12(13)-Ep-9-KODE

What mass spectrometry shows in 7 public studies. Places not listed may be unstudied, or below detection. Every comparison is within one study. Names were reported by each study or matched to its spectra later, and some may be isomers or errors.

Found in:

blood plasma (Homo sapiens)	2 studies
corpus luteum (Bos taurus)	1 study
umbilical cord blood plasma (Homo sapiens)	1 study
bronchoalveolar lavage fluid (Macaca mulatta)	1 study
blood plasma (Macaca mulatta)	1 study
left lung (Macaca mulatta)	1 study
right lung (Macaca mulatta)	1 study
trachea (Macaca mulatta)	1 study
adipose tissue (Mus musculus)	1 study
blood plasma (Ovis aries)	1 study
adipose tissue (Ovis aries)	1 study